Gallus gallus Protein transport protein Sec61 subunit beta (SEC61B)

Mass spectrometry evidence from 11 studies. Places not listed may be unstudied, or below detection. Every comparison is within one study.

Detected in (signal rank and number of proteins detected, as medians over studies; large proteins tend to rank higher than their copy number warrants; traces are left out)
- chondrogenic micromass culture  rank 400 of 5900 (1 study)
- DT40 cells  rank 740 of 5100 (2 studies, 300 to 1200)
- brain  rank 920 of 6300 (1 study)
- liver  rank 780 of 3300 (2 studies, 340 to 1200)
- embryonic fibroblasts  rank 740 of 2300 (1 study)
- skeletal muscle  rank 510 of 1000 (1 study)
- midbrain  rank 1400 of 5800 (1 study)
- bursa of Fabricius (Gallus gallus with Reticuloendotheliosis virus)  rank 1400 of 5600 (1 study)

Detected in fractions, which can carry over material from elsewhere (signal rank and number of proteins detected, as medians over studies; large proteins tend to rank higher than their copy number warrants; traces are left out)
- DT40 cells, chromatin  rank 1200 of 4200 (1 study)

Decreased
- day 15 vs day 1 of chondrogenic culture, in chondrogenic micromass cultures from chicken embryonic limb bud chondroprogenitor cells: 1.8× (n=3)
- day 6 vs day 1 of chondrogenic culture, in chondrogenic micromass cultures from chicken embryonic limb bud chondroprogenitor cells: 4.4× (n=3)

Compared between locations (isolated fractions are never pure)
- migrasomes (collagen) vs cell body, in Gallus gallus embryo cells: 1.6× higher (n=3)

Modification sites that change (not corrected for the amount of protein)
- S17 phosphorylation (F1NWX7): diapause (cold storage at 16 °C for about a week) vs fresh, in chicken embryos (blastoderm): 1.4× lower (n=3)
- S17 phosphorylation (F1NWX7): 4 h incubation at 37.8 °C vs diapause, in chicken embryos (blastoderm): 1.7× higher (n=3)